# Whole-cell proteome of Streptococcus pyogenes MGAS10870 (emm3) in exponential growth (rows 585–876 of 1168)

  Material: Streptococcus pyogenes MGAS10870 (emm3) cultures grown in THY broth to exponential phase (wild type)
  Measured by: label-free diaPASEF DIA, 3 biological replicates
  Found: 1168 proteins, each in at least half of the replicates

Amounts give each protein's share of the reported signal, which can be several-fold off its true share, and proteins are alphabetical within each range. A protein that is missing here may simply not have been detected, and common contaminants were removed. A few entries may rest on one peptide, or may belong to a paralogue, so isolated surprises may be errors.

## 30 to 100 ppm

| Gene | Protein |
| --- | --- |
| argR1 | Arginine regulator |
| argR2 | Arginine repressor |
| arsC | arsenate reductase (glutathione/glutaredoxin) |
| aspC | Aminotransferase |
| atpH | ATP synthase subunit delta |
| birA | Bifunctional ligase/repressor BirA |
| carA | Carbamoyl phosphate synthase small chain |
| cobQ | Lipid II isoglutaminyl synthase (glutamine-hydrolyzing) subunit GatD |
| comEB | Putative late competence protein required for DNA binding |
| copZ | Putative copper chaperone |
| cpsY | Putative transcriptional regulator |
| cutC | PF03932 family protein CutC |
| cycC | Putative ABC transporter (ATP-binding protein) |
| divIC | Putative cell division protein |
| dnaA | Chromosomal replication initiator protein DnaA |
| dppD | Nickel import system ATP-binding protein NikD |
| dut | dUTP diphosphatase |
| ecfA2 | Energy-coupling factor transporter ATP-binding protein EcfA2 |
| ftsL | Cell division protein FtsL |
| gldA | Glycerol dehydrogenase |
| hasC2 | UTP--glucose-1-phosphate uridylyltransferase 2 |
| hsdM | site-specific DNA-methyltransferase (adenine-specific) |
| hsdR | Type I restriction enzyme endonuclease subunit |
| hyl | Putative hyaluronidase |
| hylA | Extracellular hyaluronate lyase |
| lacB2 | Galactose-6-phosphate isomerase subunit LacB 2 |
| lemA | Putative cytoplasmic membrane protein |
| malR | Putative maltose operon transcriptional repressor |
| manM | Putative mannose-specific phosphotransferase system component IIC |
| mecA | Adapter protein MecA |
| mf | Mitogenic factor 25K |
| murA2 | UDP-N-acetylglucosamine 1-carboxyvinyltransferase 2 |
| murD | UDP-N-acetylmuramoylalanine--D-glutamate ligase |
| murN | Aminoacyltransferase FemA |
| mvaD | diphosphomevalonate decarboxylase |
| nadE | NH(3)-dependent NAD(+) synthetase |
| nagA | N-acetylglucosamine-6-phosphate deacetylase |
| nrdH | Glutaredoxin-like protein NrdH |
| nusB | Transcription antitermination protein NusB |
| oppF | Oligopeptide transport ATP-binding protein OppF |
| parE | DNA topoisomerase 4 subunit B |
| pcrA | ATP-dependent DNA helicase |
| phoU | Phosphate-specific transport system accessory protein PhoU |
| phr | Deoxyribodipyrimidine photo-lyase |
| potD | Putative spermidine/putrescine ABC transporter (Periplasmic transport protein) |
| priA | Replication restart protein PriA |
| purH | Bifunctional purine biosynthesis protein PurH |
| pyrC | Dihydroorotase |
| pyrF | Orotidine 5'-phosphate decarboxylase |
| pyrR | Bifunctional protein PyrR |
| relA | GTP diphosphokinase |
| rgpAc | DUF1972 domain-containing protein |
| rgpEc | Putative glycosyltransferase |
| rimP | Ribosome maturation factor RimP |
| rnc | Ribonuclease 3 |
| rnmV | Ribonuclease M5 |
| rnpA | Ribonuclease P protein component |
| rsmA | Ribosomal RNA small subunit methyltransferase A |
| rsmH | Ribosomal RNA small subunit methyltransferase H |
| ruvA | Holliday junction branch migration complex subunit RuvA |
| sdhB | L-serine deaminase |
| smc | Chromosome partition protein Smc |
| spoJ | Putative chromosome segregation protein |
| SpyM3_0003 | DUF951 domain-containing protein |
| SpyM3_0123 | Putative toxic anion resistance protein |
| SpyM3_0194 | DNA recombination protein |
| SpyM3_0213 | Putative DD-carboxypeptidase |
| SpyM3_0227 | bis(5'-nucleosyl)-tetraphosphatase (symmetrical) |
| SpyM3_0263 | dITP/XTP pyrophosphatase |
| SpyM3_0265 | CBS domain-containing protein |
| SpyM3_0271 | Putative tRNA (cytidine(34)-2'-O)-methyltransferase |
| SpyM3_0314 | Foldase |
| SpyM3_0334 | Uracil-DNA glycosylase-like domain-containing protein |
| SpyM3_0356 | Permease |
| SpyM3_0357 | Permease |
| SpyM3_0400 | Hydrolase |
| SpyM3_0457 | Putative metallo-beta-lactamase superfamily protein |
| SpyM3_0463 | Putative gluconeogenesis factor |
| SpyM3_0475 | Putative hydrolase |
| SpyM3_0520 | MIP18 family-like domain-containing protein |
| SpyM3_0545 | UPF0342 protein SpyM3_0545 |
| SpyM3_0548 | TBC1 domain family member 8B |
| SpyM3_0564 | Putative ABC transporter (ATP-binding protein) |
| SpyM3_0586 | DegV domain-containing protein SpyM3_0586 |
| SpyM3_0636 | Cystathionine beta-lyase |
| SpyM3_0638 | Putative oxidoreductase, short chain dehydrogenase/reductase family |
| SpyM3_0653 | Putative ABC transporter substrate-binding protein |
| SpyM3_0814 | DAGKc domain-containing protein |
| SpyM3_0824 | Putative methylmalonyl-CoA decarboxylase gamma-subunit |
| SpyM3_0840 | Putative repressor protein |
| SpyM3_0865 | Putative sugar ABC transporter (Permease protein) |
| SpyM3_0903 | Putative amino acid symporter |
| SpyM3_0960 | DUF669 domain-containing protein |
| SpyM3_1089 | Putative transcriptional regulator |
| SpyM3_1179 | Rhodanese domain-containing protein |
| SpyM3_1187 | Endopeptidase La |
| SpyM3_1206 | Phage protein |
| SpyM3_1211 | Phage protein |
| SpyM3_1225 | Putative major capsid/head protein-phage-associated |
| SpyM3_1263 | Putative repressor-phage-associated |
| SpyM3_1272 | HTH cro/C1-type domain-containing protein |
| SpyM3_1345 | Siphovirus Gp157 |
| SpyM3_1366 | Putative two-component response regulator |
| SpyM3_1397 | Putative amino acid ABC transport system (ATP-binding protein) |
| SpyM3_1398 | Putative amino acid ABC transproter (Permease protein) |
| SpyM3_1423 | Phage protein |
| SpyM3_1434 | Portal protein |
| SpyM3_1444 | Phage protein |
| SpyM3_1455 | Putative repressor-phage-associated |
| SpyM3_1474 | Putative reductase/dehydrogenase, aldo/keto reductase family |
| SpyM3_1480 | Uncharacterized protein |
| SpyM3_1502 | Putative ABC transporter (Permease) |
| SpyM3_1514 | Uncharacterized protein |
| SpyM3_1578 | Putative divalent cation transport protein, magnesium transporter, CorA family |
| SpyM3_1618 | Putative glycoprotein endopeptidase |
| SpyM3_1669 | Putative tRNA/rRNA methyltransferase, spoU family |
| SpyM3_1692 | Putative preprotein translocase |
| SpyM3_1757 | Putative preprotein translocase SecE subunit |
| SpyM3_1786 | PTS system sucrose-specific EIIBCA component |
| SpyM3_1790 | UPF0246 protein SpyM3_1790 |
| SpyM3_1793 | Putative oxidoreductase |
| SpyM3_1830 | DUF4097 domain-containing protein |
| SpyM3_1837 | Cyclic-di-AMP phosphodiesterase |
| sstT | Serine/threonine transporter SstT |
| tdk | Thymidine kinase |
| trmD | tRNA (guanine-N(1)-)-methyltransferase |
| trmFO | Methylenetetrahydrofolate--tRNA-(uracil-5-)-methyltransferase TrmFO |
| truB | tRNA pseudouridine synthase B |
| uppS | Isoprenyl transferase |
| uvrB | UvrABC system protein B |
| vicR | Transcriptional regulatory protein WalR |
| xseA | Exodeoxyribonuclease 7 large subunit |

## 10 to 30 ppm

| Symbol | Description |
| --- | --- |
| aapA | Putative amino acid permease |
| adcC | Zinc transport system ATP-binding protein AdcC |
| addA | ATP-dependent helicase/nuclease subunit A |
| aroA | 3-phosphoshikimate 1-carboxyvinyltransferase |
| aroA.2 | Putative chorismate mutase |
| aroB | 3-dehydroquinate synthase |
| asnB | asparaginase |
| carB | Carbamoyl phosphate synthase large chain |
| cca | CCA-adding enzyme |
| cdsA | Phosphatidate cytidylyltransferase |
| ciaR | Putative DNA-binding response regulator |
| cinA | Putative competence-damage inducible protein |
| citE | Citrate lyase subunit beta |
| coaA | Pantothenate kinase |
| dexS | Alpha,alpha-phosphotrehalase |
| divIB | Cell division protein DivIB |
| dnaC | Replicative DNA helicase |
| dnaE | DNA polymerase III subunit alpha |
| dnaX | DNA-directed DNA polymerase |
| dpfB | Putative flavoprotein |
| dtd | D-aminoacyl-tRNA deacylase |
| ecfT | Energy-coupling factor transporter transmembrane protein EcfT |
| estA | Putative tributyrin esterase |
| fhuD.2 | High-affinity heme uptake system protein IsdE |
| ftsK | DNA translocase FtsK |
| ftsX | Cell division protein FtsX |
| hflX | GTPase HflX |
| hit | Putative cell-cycle regulation histidine triad (HIT) protein |
| hlyA | Putative hemolysin |
| inlA | Putative internalin A |
| int315.5 | Putative phage integrase-phage-associated |
| lacC | Tagatose-6-phosphate kinase |
| lacR.2 | Lactose phosphotransferase system repressor |
| ligA | DNA ligase |
| malQ | 4-alpha-glucanotransferase |
| mga | M protein trans-acting positive regulator, multi-gene activator |
| mipB | Putative transaldolase-like protein |
| mreA | Riboflavin biosynthesis protein |
| mtsB | ATP-binding protein MtsB, ABC transporter (ATP-binding protein) |
| murE | UDP-N-acetylmuramoyl-L-alanyl-D-glutamate--L-lysine ligase |
| murF | UDP-N-acetylmuramoyl-tripeptide--D-alanyl-D-alanine ligase |
| murG | UDP-N-acetylglucosamine--N-acetylmuramyl-(pentapeptide) pyrophosphoryl-undecaprenol N-acetylglucosamine transferase |
| murI | Glutamate racemase |
| mutM | Formamidopyrimidine-DNA glycosylase |
| mvaS.1 | 3-hydroxy-3-methylglutaryl coenzyme A reductase |
| nrdR | Transcriptional repressor NrdR |
| pabP | Putative para-aminobenzoate synthetase |
| pfs | adenosylhomocysteine nucleosidase |
| pgsA | CDP-diacylglycerol--glycerol-3-phosphate 3-phosphatidyltransferase |
| phoH | PhoH-like protein |
| polC | DNA polymerase III polC-type |
| potB | Putative spermidine/putrescine ABC transporter (Permease protein) |
| proA | Gamma-glutamyl phosphate reductase |
| proB | Glutamate 5-kinase |
| purM | Phosphoribosylformylglycinamidine cyclo-ligase |
| rexB | ATP-dependent helicase/deoxyribonuclease subunit B |
| rgpCc | Transport permease protein |
| rgpG | Putative polysacharide biosynthesis protein |
| rlmN | Probable dual-specificity RNA methyltransferase RlmN |
| rluD | Pseudouridine synthase |
| rnhC | Ribonuclease HIII |
| rqcH | Rqc2 homolog RqcH |
| rsgA | Small ribosomal subunit biogenesis GTPase RsgA |
| rsuA | Pseudouridine synthase |
| scrA | PTS system sucrose-specific EIIBCA component |
| smpB | SsrA-binding protein |
| speA3 | Exotoxin type A-phage-associated |
| spx | Global transcriptional regulator Spx |
| SpyM3_0029 | Swt1-like HEPN domain-containing protein |
| SpyM3_0111 | DNA-binding protein |
| SpyM3_0146 | CoA-binding domain-containing protein |
| SpyM3_0154 | Transglutaminase-like domain-containing protein |
| SpyM3_0169 | HTH DNA-binding protein |
| SpyM3_0171 | Putative histidine kinase |
| SpyM3_0223 | Uncharacterized protein |
| SpyM3_0224 | Putative GTP-binding protein |
| SpyM3_0258 | Putative spoU rRNA Methylase family protein |
| SpyM3_0264 | Phosphoesterase |
| SpyM3_0309 | Putative dehydrogenease / oxidoreductase |
| SpyM3_0349 | Helicase HerA-like C-terminal domain-containing protein |
| SpyM3_0369 | Acetoacetyl-CoA thiolase |
| SpyM3_0399 | Hydrolase |
| SpyM3_0406 | Two-component membrane permease complex subunit SMU_746c |
| SpyM3_0411 | Phage shock protein PspC N-terminal domain-containing protein |
| SpyM3_0427 | Transcobalamin-like C-terminal domain-containing protein |
| SpyM3_0449 | Putative sugar-phosphate isomerase |
| SpyM3_0472 | Chorismate mutase domain-containing protein |
| SpyM3_0478 | DUF1694 domain-containing protein |
| SpyM3_0530 | DUF2304 domain-containing protein |
| SpyM3_0532 | DUF2142 domain-containing protein |
| SpyM3_0535 | Putative ferredoxin |
| SpyM3_0551 | Capsule synthesis protein CapA domain-containing protein |
| SpyM3_0576 | Probable regulatory protein |
| SpyM3_0641 | DnaD domain-containing protein |
| SpyM3_0645 | Putative oxidoreductase |
| SpyM3_0650 | Permease |
| SpyM3_0651 | TPR-repeat-containing protein |
| SpyM3_0656 | Putative ABC transporter (ATP-binding protein) |
| SpyM3_0674 | Putative acyl-ACP thioesterase |
| SpyM3_0741 | PTS EIIA type-4 domain-containing protein |
| SpyM3_0744 | Putative phospotransferase system enzyme II component D |
| SpyM3_0748 | Putative succinic semialdehyde dehydrogenase |
| SpyM3_0775 | SGNH hydrolase-type esterase domain-containing protein |
| SpyM3_0781 | cysteine desulfurase |
| SpyM3_0783 | CYTH domain-containing protein |
| SpyM3_0792 | Putative ABC transporter (Binding protein) |
| SpyM3_0822 | Putative transcarboxylase subunit |
| SpyM3_0842 | UPF0122 protein SpyM3_0842 |
| SpyM3_0851 | Putative anaerobic ribonucleotide reductase |
| SpyM3_0852 | Cardiolipin synthase |
| SpyM3_0860 | BPL/LPL catalytic domain-containing protein |
| SpyM3_0870 | Methyltransferase small domain-containing protein |
| SpyM3_0883 | Putative myo-inositol-1(Or 4)-monophosphatase |
| SpyM3_0894 | Putative transcriptional regulator |
| SpyM3_0969 | Phage protein |
| SpyM3_0979 | Phage protein |
| SpyM3_0990 | Putative esterase |
| SpyM3_1040 | PrsW family intramembrane metalloprotease |
| SpyM3_1143 | Putative cI-like repressor-phage-associated |
| SpyM3_1147 | DUF2140 family protein |
| SpyM3_1148 | SGNH hydrolase-type esterase domain-containing protein |
| SpyM3_1149 | DegV domain-containing protein SpyM3_1149 |
| SpyM3_1160 | Putative amino acid ABC transporter (ATP-binding protein) |
| SpyM3_1171 | Pyridoxal phosphate homeostasis protein |
| SpyM3_1189 | Putative type II DNA modification methyltransferase |
| SpyM3_1193 | Putative arginine repressor |
| SpyM3_1220 | Putative major tail shaft protein-phage-associated |
| SpyM3_1250 | Putative recombination protein-phage-associated |
| SpyM3_1265 | Phage protein |
| SpyM3_1270 | Putative divalent cation transport protein |
| SpyM3_1278 | Aldose 1-epimerase |
| SpyM3_1282 | Cupin type-2 domain-containing protein |
| SpyM3_1283 | Putative methyltransferase |
| SpyM3_1386 | Putative N6-adenine-specific DNA methylase |
| SpyM3_1410 | Uncharacterized protein |
| SpyM3_1431 | Phage protein |
| SpyM3_1442 | Putative DNA primase/helicase-phage-associated |
| SpyM3_1445 | DUF2800 domain-containing protein |
| SpyM3_1460 | Putative ABC transporter (ATP-binding protein) |
| SpyM3_1487 | Putative PTS system enzyme IIB component |
| SpyM3_1505 | Chemotaxis protein |
| SpyM3_1508 | tRNA threonylcarbamoyladenosine biosynthesis protein TsaE |
| SpyM3_1528 | Putative transcriptional regulator (MarR family) |
| SpyM3_1534 | Putative N-acetyl-muramidase |
| SpyM3_1535 | Putative D,D-carboxypeptidase |
| SpyM3_1590 | Seryl-tRNA synthetase |
| SpyM3_1594 | Uncharacterized protein |
| SpyM3_1602 | Putative transcriptional regulatory protein |
| SpyM3_1661 | DNA-damage-inducible protein J |
| SpyM3_1665 | Putative transcription regulator |
| SpyM3_1686 | Putative transcriptional regulator (MarR family) |
| SpyM3_1708 | Putative PTS system enzyme II A component |
| SpyM3_1709 | Ribosomal RNA small subunit methyltransferase E |
| SpyM3_1714 | Replication-associated recombination protein A |
| SpyM3_1735 | Putative ABC transporter (ATP-binding protein) |
| SpyM3_1761 | Pseudouridine synthase |
| SpyM3_1810 | Bacteriocin |
| tmk | Thymidylate kinase |
| trx.1 | Putative thioredoxin |
| ybeY | Endoribonuclease YbeY |